== HMGCL (Hydroxymethylglutaryl-CoA lyase, mitochondrial), Macaca fascicularis ==

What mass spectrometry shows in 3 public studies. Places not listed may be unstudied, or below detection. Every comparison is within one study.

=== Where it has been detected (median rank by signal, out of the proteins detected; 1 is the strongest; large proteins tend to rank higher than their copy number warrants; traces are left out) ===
- sperm — rank 1000 of 1500 (1 study)
- spinal cord — rank 2500 of 5200 (1 study)
- cerebral cortex — rank 3100 of 5300 (1 study)

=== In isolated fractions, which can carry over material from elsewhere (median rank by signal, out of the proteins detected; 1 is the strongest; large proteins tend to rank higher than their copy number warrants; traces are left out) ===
- cerebral cortex, synaptosomes — rank 1500 of 7900 (1 study)